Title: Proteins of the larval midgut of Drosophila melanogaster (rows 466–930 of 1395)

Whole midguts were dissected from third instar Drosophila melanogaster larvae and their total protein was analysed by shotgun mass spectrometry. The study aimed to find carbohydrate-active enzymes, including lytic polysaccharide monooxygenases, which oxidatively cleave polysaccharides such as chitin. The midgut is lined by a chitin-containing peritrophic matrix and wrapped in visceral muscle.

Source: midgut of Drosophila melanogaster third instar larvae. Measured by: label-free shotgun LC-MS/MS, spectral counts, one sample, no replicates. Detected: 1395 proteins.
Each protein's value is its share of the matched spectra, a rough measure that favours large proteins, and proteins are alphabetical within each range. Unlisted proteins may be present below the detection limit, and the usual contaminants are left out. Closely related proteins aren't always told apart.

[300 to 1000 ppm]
glutaryl-CoA dehydrogenase (ETF) (152078_at); 26-29kD-proteinase (26-29-p); ATP-binding cassette sub-family D member 1 (Abcd1); Acyl-CoA-binding protein homolog (Acbp2); Acyl-CoA binding protein 4 (Acbp4); Acyl-coenzyme A oxidase 1 (Acox1); Acyl-coenzyme A oxidase (Acox57D-d); Medium-chain acyl-CoA ligase ACSF2, mitochondrial (Acsf2); Acireductone dioxygenase (Adi1); Adenylosuccinate synthetase (Adss); Antigen 5-related 2 (Ag5r2); Adenosylhomocysteinase-like 2 (AhcyL2); Adenylate kinase 1 (Ak1); A kinase anchor protein 200, isoform D (Akap200); ALG-2 interacting protein X (ALiX); Alpha-Esterase-1 (alpha-Est1); Ankyrin, isoform B (Ank); CG8628, isoform A (anon-SAGE:Wang-073); Annexin B10 (AnxB10); Aldehyde oxidase 3, isoform A (AOX3); Adaptor protein complex 1, gamma subunit, isoform B (AP-1gamma); AP-2 complex subunit alpha (AP-2alpha); Activity-regulated cytoskeleton associated protein 1 (Arc1); Probable arginine--tRNA ligase, cytoplasmic (ArgRS); ADP-ribosylation factor-like protein 1 (Arl1); Actin-related protein 1 (Arp1); Actin-related protein 2/3 complex subunit 4 (Arpc4); Asparaginyl-tRNA synthetase, isoform A (AsnRS).
ATP synthase, delta subunit, isoform A (ATPsyndelta); Putative ATP synthase subunit f, mitochondrial (ATPsynF); ATP synthase, isoform A (ATPsynG); ATP synthase subunit O, mitochondrial (ATPsynO); Anion exchange protein (BcDNA:RE59468); 2-oxoisovalerate dehydrogenase subunit alpha (Bckdha); Bendless, isoform B (ben); Uncharacterized protein, isoform A (BEST:CK00496); GH09876p (BEST:GH09876); BetaTrypsin, isoform B (betaTry); CG7953 protein (BG:DS00941.14); Betaine-homocysteine S-methyltransferase (Bhmt); Bicoid stability factor (bsf); Protein disulfide-isomerase A6 homolog (CaBP1); Carbonic anhydrase 1 (CAH1); Calmodulin, isoform C (Cam); Cullin-associated and neddylation-dissociated 1, isoform B (Cand1); RE13502p (carboxypeptidase b1); T-complex protein 1 subunit delta (CCT4); T-complex chaperonin 5, isoform B (CCT5); Chaperonin containing TCP1 subunit 6 (CCT6); Cdc42 homolog (Cdc42); Uncharacterized protein, isoform B (CG10550); FI03659p (CG10616-RA); Uncharacterized protein, isoform C (CG11857); Beta-lactamase-like protein 2 homolog (CG12375); LP22879p (CG15018); Beta-glucuronidase (CG15117).
Purple acid phosphatase (CG1637); Zinc carboxypeptidase A 1 (CG17633); Alkaline phosphatase (CG1809); Phosphotriesterase-related protein (CG18473); Serine protease K12H4.7 (CG18493); CG1941, isoform A (CG1941); Peptidyl-prolyl cis-trans isomerase (CG2852); CG2862, isoform A (CG2862); Serine hydroxymethyltransferase (CG3011); Proteasome subunit alpha type (CG30382); CG3106, isoform A (CG3106); Peptidase S1 domain-containing protein (CG31266); CG3164, isoform A (CG3164); Uncharacterized protein, isoform C (CG32795); FXNA-like protease (CG33012); Dolichyl-diphosphooligosaccharide--protein glycosyltransferase subunit 1 (CG33303); CG3394, isoform A (CG3394); Uncharacterized protein, isoform A (CG34330); Uridine diphosphate glucose pyrophosphatase NUDT14 (CG42813); Uncharacterized protein, isoform B (CG44251); CG4538, isoform C (CG4538); CG4562, isoform E (CG4562); Carboxypeptidase (CG4572-RC); CG4928, isoform C (CG4928); Nicalin (CG4972-RA); CG5168, isoform A (CG5168); Galectin (CG5335-RA); CG5554, isoform B (CG5554).
CG5853, isoform A (CG5853-RA); MICOS complex subunit (CG5903); CG6950, isoform A (CG6950-RC); CG7702, isoform A (CG7702); CG7860, isoform B (CG7860); GH23453p (CG8054); CG8468, isoform A (CG8468); CG8907, isoform B (CG8907-RB); CG8997 protein (CG8997); Profilin (chic); CHOp24, isoform A (CHOp24); CDGSH iron-sulfur domain protein (Cisd); Casein kinase IIalpha, isoform C (CkIIalpha); Calnexin 99A, isoform A (Cnx99A); Congested-like trachea protein (colt); Coproporphyrinogen oxidase, isoform B (Coprox); Protein 4.1 homolog (cora); Cytochrome c oxidase subunit 4, isoform A (COX4); Cytochrome c oxidase subunit 5B, isoform A (COX5B); F-actin-capping protein subunit alpha (cpa); Cytosolic Prostaglandin E synthase (cPges); Carnitine O-Acetyl-Transferase, isoform E (CRAT); Cellular repressor of E1A-stimulated genes, isoform A (CREG); Carnitine O-octanoyltransferase, isoform A (CROT); Exportin-2 (Cse1); Cysteine string protein, isoform F (Csp); CG8560, isoform A (CT14378); RE59088p (CT16355).
GH07301p (CT9987); Cut up, isoform E (ctp); Cyp12c1, isoform B (Cyp12c1); Probable cytochrome P450 12e1, mitochondrial (Cyp12e1); Cytochrome P450-4e2, isoform B (Cyp4e2); Cytochrome P450 4p1 (Cyp4p1); Probable cytochrome P450 6a21 (Cyp6a21); Probable cytochrome P450 6d4 (Cyp6d4); Probable cytochrome P450 6d5 (Cyp6d5); Cyclope, isoform A (cype); Cytochrome c proximal, isoform B (Cyt-c-p); RE49860p (Daao1); Dicer-2, isoform B (Dcr-2); Dynactin subunit 1 (DCTN1-p150); Dynactin subunit 2 (DCTN2-p50); AT03047p (Decay); Coatomer subunit delta (deltaCOP); BcDNA.GH02431 (Dic1); Dihydrolipoyllysine-residue succinyltransferase component of 2-oxoglutarate dehydrogenase complex, mitochondrial (Dlst); Uncharacterized protein, isoform E (Dmel\CG10359); RE65433p (Dmel\CG10472); SD05439p1 (Dmel\CG10512); GEO07753p1 (Dmel\CG11151); LD37516p (Dmel\CG11771); RE01652p (Dmel\CG12171); GEO09659p1 (Dmel\CG13220); Materazzi (Dmel\CG13905); Zinc carboxypeptidase A 1 (Dmel\CG14820).
MIP16835p1 (Dmel\CG16965); FI16842p1 (Dmel\CG16995); PAT complex subunit CCDC47 (Dmel\CG17593); IP11040p (Dmel\CG18547); Mitochondrial 2-oxoglutarate/malate carrier protein (Dmel\CG1907); RE54230p (Dmel\CG30339); Chitin-binding type-2 domain-containing protein (Dmel\CG32302); LD43171p (Dmel\CG32564); IP10114p (Dmel\CG33127); HDC14388 (Dmel\CG34284); GEO11065p1 (Dmel\CG34301); Uncharacterized protein (Dmel\CG3984); RE01528p (Dmel\CG4563); CG5618, isoform A (Dmel\CG5618); LD23561p (Dmel\CG5854); GH23390p (Dmel\CG6028); Luciferin 4-monooxygenase (Dmel\CG6178); RE03989p (Dmel\CG6830); CG6933, isoform A (Dmel\CG6933); Peptidase M14 domain-containing protein (Dmel\CG7025); GH14779p (Dmel\CG7054); Chitin-binding type-2 domain-containing protein (Dmel\CG7298); LD42916p (Dmel\CG7806); FI04444p (Dmel\CG9498); Delta(3,5)-Delta(2,4)-dienoyl-CoA isomerase, mitochondrial (Dmel\CG9577); Serine protease K12H4.7 (Dmel\CG9953); Dietary and metabolic glutamate transporter (dmGlut); DnaJ-like-2, isoform A (Droj2).
Dynamin related protein 1, isoform A (Drp1); E2QCP0; Beta-galactosidase (Ect3); Probable elongation factor 1-delta (eEF1delta); CG5254, isoform A (EG:BACR19J1.2); EG:BACR7A4.14 protein (EG:BACR7A4.14); Eukaryotic translation initiation factor 2alpha, isoform B (eIF2alpha); Eukaryotic initiation factor 2gamma, isoform D (eIF2gamma); Eukaryotic translation initiation factor 3 subunit B (eIF3b); Eukaryotic translation initiation factor 3 subunit D-1 (eIF3d1); Eukaryotic translation initiation factor 3 subunit I (eIF3i); Eukaryotic translation initiation factor 3 subunit L (eIF3l); Eukaryotic initiation factor 4E, isoform H (eIF4E1); Eukaryotic translation initiation factor 5 (eIF5); Eip55E, isoform A (Eip55E); Ethanol sensitive with low memory, isoform A (elm); Elongin C, isoform A (EloC); ER membrane protein complex 1, isoform C (EMC1); Coatomer subunit epsilon (epsilonCOP); Ergic53, isoform A (ergic53); Trypsin eta (etaTry); Electron transfer flavoprotein-ubiquinone oxidoreductase, isoform A (Etf-QO); Fat body protein 1, isoform D (Fbp1); Ferritin (Fer1HCH); Unc-112-related protein (Fit1); Peptidyl-prolyl cis-trans isomerase Fkbp12 (Fkbp12); 39 kDa FK506-binding nuclear protein (Fkbp39); Farnesyl transferase alpha, isoform A (Fnta).
Female sterile (2) ketel, isoform B (Fs(2)Ket); UDP-galactose 4'-epimerase, isoform B (Gale); Gartenzwerg, isoform C (garz); G protein beta-subunit 13F, isoform B (Gbeta13F); Gdap1, isoform C (Gdap1); Gelsolin, isoform J (Gel); GILT-like protein 1 (GILT1); Putative hydroxypyruvate isomerase (Gip); Glyoxalase 1 (Glo1); Glutaminase, isoform F (GLS); Glutactin, isoform D (Glt); Glycine--tRNA ligase (GlyRS); Nuclear pore membrane glycoprotein 210 (Gp210); Glycerol-3-phosphate dehydrogenase (Gpo-1); Granny smith, isoform F (grsm); CG6852, isoform A (Grx1); Glutathione S transferase O3 (GstO3); 2-hydroxyacyl-CoA lyase (Hacl); Phosphotransferase (Hex-A); Hexosaminidase 1, isoform A (Hexo1); Huntingtin interacting protein 1 (Hip1); Histone H1 (His1:CG33861); Histone H2A (His2A:CG33859); Heme oxygenase (Ho); Hoi-polloi, isoform B (hoip); Heterogeneous nuclear ribonucleoprotein at 27C, isoform D (Hrb27C); Imaginal disc growth factor 4, isoform C (Idgf4); Integrin linked kinase, isoform A (Ilk).
Inositol-1-monophosphatase (IMP); L-lactate dehydrogenase (ImpL3); Cytoplasmic aconitate hydratase (Irp-1A); Epoxide hydrolase (Jheh2); Jonah 25Bi (Jon25Bi); Jonah 25Biii (Jon25Biii); PRA1 family protein (Jwa); Importin subunit alpha (Kap-alpha3); 3-dehydrosphinganine reductase (Kdsr); Kruppel homolog 2, isoform C (Kr-h2); Protein krasavietz (kra); L-2-hydroxyglutarate dehydrogenase, mitochondrial (L2HGDH); Lysosomal enzyme receptor protein, isoform E (Lerp); Liquid facets, isoform B (lqf); Larval serum protein 1 beta chain (Lsp1beta); Maltase A2 (Mal-A2); alpha-glucosidase (Mal-A5); non-specific serine/threonine protein kinase (MAPk-Ak2); ATP-dependent RNA helicase me31b (me31B); Enoyl-[acyl-carrier-protein] reductase, mitochondrial (Mecr); Elongation factor Tu (mEFTu1); Methionyl-tRNA synthetase (MetRS); Microsomal glutathione S-transferase-like, isoform A (Mgstl); Myosin light chain cytoplasmic, isoform B (Mlc-c); Myosin regulatory light chain 2 (Mlc2); Mo25, isoform B (Mo25); Muscle-specific protein 20 (Mp20); LD12946p (MSBP).
Cytochrome c oxidase subunit 2 (mt:CoII); Serine/threonine-protein phosphatase (mts); NAT1 ortholog, isoform A (NAA15-16); Nascent polypeptide associated complex protein alpha subunit, isoform D (Nacalpha); LD21576p (Nap1); Probable NADH dehydrogenase [ubiquinone] iron-sulfur protein 7, mitochondrial (ND-20); NADH dehydrogenase (ubiquinone) 23 kDa subunit (ND-23); NADH dehydrogenase (Ubiquinone) 24 kDa subunit, isoform A (ND-24); NADH dehydrogenase [ubiquinone] 1 alpha subcomplex subunit 10, mitochondrial (ND-42); NADH dehydrogenase [ubiquinone] 1 beta subcomplex subunit 8, mitochondrial (ND-ASHI); NADH dehydrogenase [ubiquinone] 1 beta subcomplex subunit 9 (ND-B22); NADH dehydrogenase (Ubiquinone) SGDH subunit, isoform A (ND-SGDH); Neurochondrin homolog (Neurochondrin); Nipsnap, isoform F (Nipsnap); NADH dehydrogenase [ubiquinone] 1 beta subcomplex subunit 11, mitochondrial (NP15.6); NPC intracellular cholesterol transporter 2 homolog a (Npc2a); FI04125p (nrv1); N-ethylmaleimide-sensitive factor 2, isoform B (Nsf2); Phosphoacetylglucosamine mutase (nst); 5' nucleotidase B, isoform E (Nt5b); Protein Obscurin (Obsc); Optic atrophy 1 ortholog, isoform D (Opa1); Oxysterol-binding protein (Osbp); Glucosamine-6-phosphate isomerase (Oscillin); GH11935p (Ostgamma); CG6459 protein (P32); Non-specific serine/threonine protein kinase (par-1); Luciferin 4-monooxygenase (pdgy).
ATP-dependent 6-phosphofructokinase (Pfk); Putative polypeptide N-acetylgalactosaminyltransferase 9 (Pgant9); Glucose-6-phosphate isomerase (Pgi); Phosphoglycerate kinase (Pgk); Phosphoglycerate mutase (Pglym78); GH03305p (Phgdh); Protein Pixie (pix); cAMP-dependent protein kinase type II regulatory subunit (Pka-R2); Phospholipase A2 activator protein, isoform A (Plap); Serine/threonine-protein phosphatase alpha-2 isoform (Pp1-87B); PRL-1 phosphatase (PRL-1); Proteasome subunit alpha type-4 (Prosalpha3); Proteasome subunit beta type (Prosbeta2); Proteasome subunit beta type-3 (Prosbeta3); Proteasome subunit beta type (Prosbeta4); Proteasome subunit beta type (Prosbeta5); Proteasome subunit beta type-1 (Prosbeta6); Thioredoxin-dependent peroxide reductase, mitochondrial (Prx3); thioredoxin-dependent peroxiredoxin (Prx4); 1-Cys peroxiredoxin (Prx6b); RNA-binding protein Pasilla (ps); GH06117p (pst); Pugilist, isoform E (pug); Q9VVI4; Ras-related protein Rab5 (Rab5); Ras-related protein Rab7 (Rab7); DNA repair protein Rad23 (Rad23); GH16429p (RagC-D).
GTP-binding nuclear protein (Ran); Rabconnectin-3A (Rbcn-3A); NADP-retinol dehydrogenase (Rdh1); Protein ref(2)P (ref(2)P); Cytochrome b-c1 complex subunit Rieske, mitochondrial (RFeSP); Rugose, isoform L (rg); AT27578p (rin); RNA helicase (Rm62); Receptor mediated endocytosis 8, isoform B (Rme-8); Ribosomal protein L11, isoform B (RpL11); 60S ribosomal protein L13 (RpL13); Ribosomal protein L17, isoform E (RpL17); Large ribosomal subunit protein eL21 (RpL21); Large ribosomal subunit protein eL22 (RpL22); Large ribosomal subunit protein eL24 (RpL24); 60S ribosomal protein L27 (RpL27); Large ribosomal subunit protein eL30 (RpL30); Large ribosomal subunit protein eL32 (RpL32); 60S ribosomal protein L36 (RpL36); Ribosomal protein LP1, isoform B (RpLP1); Regulatory particle non-ATPase 10, isoform B (Rpn10); 26S proteasome regulatory complex subunit p30 (Rpn12); Proteasomal ubiquitin receptor ADRM1 homolog (Rpn13); 26S proteasome non-ATPase regulatory subunit 6 (Rpn7); Regulatory particle non-ATPase 8, isoform B (Rpn8); Small ribosomal subunit protein uS17 (RpS11); Ribosomal protein S15, isoform B (RpS15); 40S ribosomal protein S24 (RpS24).
Small ribosomal subunit protein eS25 (RpS25); 40S ribosomal protein S27 (RpS27); Small ribosomal subunit protein uS14 (RpS29); Ribosomal protein S5a, isoform B (RpS5a); 26S proteasome regulatory complex subunit p48B (Rpt1); Regulatory particle triple-A ATPase 2, isoform B (Rpt2); 26S proteasome regulatory complex subunit p48A (Rpt3); 26S proteasome regulatory complex subunit p50 (Rpt5); FI21236p1 (rump); Sac1 phosphatase, isoform B (Sac1); Golgi phosphoprotein 3 homolog sauron (sau); Succinyl-CoA:3-ketoacid-coenzyme A transferase (SCOT); RH44771p (SdhC); Sec16 ortholog, isoform I (Sec16); Sec22 ortholog, isoform B (Sec22); Sec24CD ortholog, isoform C (Sec24CD); RE14391p (Sec63); Protein seele (sel); serine--tRNA ligase (SerRS); Shaggy, isoform R (sgg); Sorting nexin (SH3PX1); Sluggish A, isoform F (slgA); FI18122p1 (Snx1); Superoxide dismutase (Sod2); Arylalkylamine N-acetyltransferase 1 (speck); RH59310p (spidey); Sulfide:quinone oxidoreductase, mitochondrial (Sqor); Signal recognition particle subunit SRP68 (Srp68).
Succinate-semialdehyde dehydrogenase (Ssadh); CAAX prenyl protease (ste24a); Oligosaccharyl transferase 3 (Stt3B); Lipid droplet-associated hydrolase (sturkopf); Probable transaldolase (Taldo); very-long-chain enoyl-CoA reductase (Tecr); Threonyl-tRNA synthetase, isoform B (ThrRS); Tropomyosin 1, isoform Q (Tm1); Tropomyosin 2, isoform E (Tm2); AT01533p (Tmem214); LD34461p (Tom20); DNA topoisomerase 2 (Top2); Trehalase (Treh); Tetraspanin (Tsp42Ed); Signal peptidase complex catalytic subunit SEC11 (twr); AT08565p (Txl); Tyrosine--tRNA ligase (TyrRS); Ubiquitin carboxyl-terminal hydrolase (Uch); RH64870p (Ucp4A); Unextended protein (uex); LD21102p (Ugt35A1); FI03416p (Ugt37D1); RutC family protein UK114 (UK114); Unc-115a, isoform H (Unc-115a); Cytochrome b-c1 complex subunit 7 (UQCR-14); Valyl-tRNA synthetase, isoform C (ValRS); V-type proton ATPase subunit a (Vha100-1); V-type proton ATPase subunit G (Vha13).
V-type proton ATPase 16 kDa proteolipid subunit c (Vha16-1); V-type proton ATPase subunit S1 (VhaAC45); V-type proton ATPase subunit (VhaM9.7-b); MIP08680p (vib); Intermembrane lipid transfer protein Vps13 (Vps13); Vacuolar protein sorting-associated protein 35 (Vps35); carnitine O-palmitoyltransferase (whd); Wings up A, isoform J (wupA); Machete (yip7); Z band alternatively spliced PDZ-motif protein 52, isoform M (Zasp52); Trypsin zeta (zetaTry); Zinc/iron regulated transporter-related protein 99C, isoform D (Zip99C).

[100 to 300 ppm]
ATP binding cassette subfamily B member 7, isoform B (ABCB7); Drebrin-like protein (Abp1); Actin 87E, isoform C (Act87E); Carboxylic ester hydrolase (alpha-Est7); Adaptor protein complex 1, mu subunit (AP-1mu); palmitoyl-protein hydrolase (Apt1); Short-chain specific acyl-CoA dehydrogenase, mitochondrial (Arc42); B52, isoform O (B52); Transmembrane emp24 domain-containing protein bai (bai); GEO07745p1 (BcDNA:RE41194); GH21273p (BEST:LD29996); Phenylalanine--tRNA ligase beta subunit (beta-PheRS); Farnesoic acid O-methyl transferase domain-containing protein (CG10527); Uncharacterized protein, isoform A (CG17475); CG3566, isoform B (CG3566); CG3603, isoform A (CG3603); MIP14836p (CG40045-RA); SAM50-like protein CG7639 (CG7639); CG9911, isoform C (CG9911); CCHC-type zinc finger nucleic acid binding protein (CNBP); Cystinosin (Ctns); Acyltransferase (Dgat2); FI03324p (Dmel\CG4752); GH21596p (Dmel\CG5023); CG5059, isoform C (Dmel\CG5059); CG7290, isoform A (Dmel\CG7290); Mitochondrial import inner membrane translocase subunit Tim21 (Dmel\CG7382); GEO01508p1 (Dmel\CG8993).
Protein MEMO1 (dMEMO); Dolichol-phosphate mannosyltransferase subunit 1 (Dpm1); eIF5B, isoform E (eIF5B); Ef1alpha-like factor, isoform C (eRF3); Glutathione S-transferase D7 (GstD7); Jonah 65Aii (Jon65Aii); Levy, isoform A (levy); MIP15217p (mfas); Mitochondrial import receptor subunit TOM22 homolog (mge); Mucin related 29B (Mur29B); GH23780p (ND-15); NADH dehydrogenase (Ubiquinone) B14 subunit, isoform A (ND-B14); NADH dehydrogenase [ubiquinone] 1 subunit C2 (ND-B14.5B); Nucleoplasmin, isoform B (Nlp); NTF2-related export protein (Ntf-2); Guanylate kinase (oya); Phosphatidic acid phospholipase A1, isoform D (PAPLA1); Peroxiredoxin-5 (Prx5); Quemao, isoform A (qm); Ras-related protein Rab6 (Rab6); Large ribosomal subunit protein uL15 (RpL27A); 26S proteasome non-ATPase regulatory subunit 14 (Rpn11); AT14148p (Sccpdh1); Protein SEC13 homolog (Sec13); Sideroflexin-1-3 (Sfxn1-3); Regucalcin (smp-30); CG3595 (sqh); Transmembrane 9 superfamily member (TM9SF2).
Translocating chain-associated membrane protein (TRAM); Thioredoxin-2 (Trx2); Cytochrome b-c1 complex subunit 8 (UQCR-Q); Uricase (Uro); LD07162p (vig).